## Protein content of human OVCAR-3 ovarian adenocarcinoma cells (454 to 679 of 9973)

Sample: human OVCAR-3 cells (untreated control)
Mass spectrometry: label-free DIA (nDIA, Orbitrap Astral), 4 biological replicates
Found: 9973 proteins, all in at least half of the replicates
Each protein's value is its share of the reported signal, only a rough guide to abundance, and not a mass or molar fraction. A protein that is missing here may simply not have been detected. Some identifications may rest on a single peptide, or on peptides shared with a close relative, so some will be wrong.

symbol	abundance (ppm)
RPL19	410
ELAVL1	400
PPP2R1A	400
NONO	400
ATP5MF	400
NARS1	400
BCAP31	400
NUTF2	400
RANBP1	400
TBCA	400
CTSD	390
MYL3	390
LMNB1	390
CTSB	390
UMPS	390
DDOST	390
EIF3J	390
DYNC1H1	380
CALD1	380
PLD3	380
RAB6B	380
CLIC4	380
CRABP2	380
RBBP4	380
CYCS	380
CBR1	380
SNRPD1	380
EIF2S1	370
PSMC2	370
RPS27L	370
SP140L	370
RAP1B	370
OAT	370
HNRNPAB	370
ZYX	370
FH	370
AHSA1	370
SRM	370
ASNS	370
PEPD	370
IARS1	370
TWF1	370
NPEPPS	360
IQGAP1	360
HSPH1	360
RARS1	360
ASS1	360
CCT6B	360
FEN1	360
ESD	360
ARPC5	360
G6PD	360
ACP1	360
GLUD1	360
SARNP	360
RPN2	360
CDC42	360
BZW1	360
EIF3E	350
EIF3C	350
VAT1	350
RPL30	350
UGP2	350
LAMP1	350
GRHPR	350
YWHAH	350
HNRNPR	350
KPNA2	350
PDLIM1	350
FAU	350
TMX1	340
COPA	340
SEC22B	340
HSD17B12	340
SSRP1	340
CAPRIN1	340
H1-5	340
SAR1B	340
CDC37	340
PARP1	340
RNH1	340
FUS	330
WARS1	330
C1QBP	330
NHERF1	330
FKBP4	330
GNB2	330
RBM3	330
CAPZA2	330
TMCO1	330
PDCD6IP	330
TMED9	330
PGRMC1	330
ATP5PB	330
ATP1A2	330
LTA4H	330
ANXA11	330
SARS1	330
LAP3	330
BSG	330
ATP2A2	330
RTCB	330
EIF2S3	330
NUDT21	330
SEPTIN9	330
STOML2	330
ARPC3	330
DDX50	320
NDUFB1	320
VARS1	320
TRIM25	320
PRPF19	320
ATP1B3	320
PYGB	320
NAP1L4	320
TPT1	320
GDA	320
ECI1	320
DNM1L	320
LYPLA1	320
RPS23	320
ECHS1	320
SYNGR2	310
PDCD5	310
ARPC2	310
AKAP12	310
TXNDC12	310
TIMM50	310
TUBA4A	310
IPO5	310
CDV3	310
KIF5B	310
ATP5F1C	310
RPL18A	310
PFDN2	310
PLEC	310
QARS1	310
ACOT7	310
MYADM	310
CDK1	310
CYB5B	310
ATP5PO	310
RAD23A	300
RAB5C	300
MYH14	300
AIMP1	300
PSMD11	300
TSN	300
ARF5	300
GET3	300
SNU13	300
ADSS2	300
SPTBN2	300
ACLY	300
TARS1	300
UQCRC1	300
PSMB3	300
SEC61G	300
SNRPA1	300
CSRP1	300
RALA	290
DLST	290
LUC7L2	290
COPE	290
DEK	290
CYC1	290
EIF3B	290
SF3B1	290
VPS26A	290
PFDN1	290
IDH1	290
KARS1	290
SPCS1	290
DDX1	290
ACTR1A	290
PCNA	290
GARS1	290
UBE2K	290
RSL1D1	290
SF3B2	290
HARS1	290
RTN4	290
SUB1	290
SLIRP	290
ESYT1	290
DDB1	280
PBDC1	280
CKAP4	280
SNRPA	280
AK3	280
NPM3	280
YARS1	280
PFN2	280
SPTAN1	280
PGRMC2	280
HADHA	280
H2AC21	280
PSMD1	280
EIF3F	280
PFDN6	280
SF3B3	280
AIMP2	280
SCP2	280
FAM3C	280
HK1	280
DYNC1I2	280
PDAP1	280
PABPN1	280
PFKL	280
RBM8A	280
MTAP	280
TOP1	280
EIF5B	280
PSMB4	270
ALDH7A1	270
LMNB2	270
CLTA	270
MAPRE1	270
TRA2B	270
RAB2A	270
EPRS1	270
PSMA7	270
ITGB1	270
DYNLRB1	270
SRSF9	270
DHX15	270